## Oryza sativa LOC_Os12g01200 non-specific serine/threonine protein kinase [Q2QYY2]

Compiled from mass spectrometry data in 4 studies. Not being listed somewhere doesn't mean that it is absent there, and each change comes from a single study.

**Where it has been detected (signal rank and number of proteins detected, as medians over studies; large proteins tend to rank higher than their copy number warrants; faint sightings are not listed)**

shoot: no. 1200 of 4300 (1 study)
shoot (Oryza sativa with Rhizoctonia solani): no. 1300 of 4300 (1 study)
leaf: no. 1700 of 4500 (2 studies, 1200 to 2100)
leaf (Oryza sativa with Magnaporthe oryzae): no. 1300 of 2300 (1 study)

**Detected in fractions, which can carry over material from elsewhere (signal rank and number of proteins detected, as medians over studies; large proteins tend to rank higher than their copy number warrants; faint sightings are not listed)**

leaf sheath, plasma membrane: no. 46 of 1900 (1 study)
leaf, plasma membrane: no. 140 of 2000 (1 study)
etiolated seedling, plasma membrane: no. 140 of 1500 (1 study)
shoot, extracellular vesicles (Oryza sativa with Rhizoctonia solani): no. 230 of 3300 (1 study)
shoot, extracellular vesicles: no. 260 of 3900 (1 study)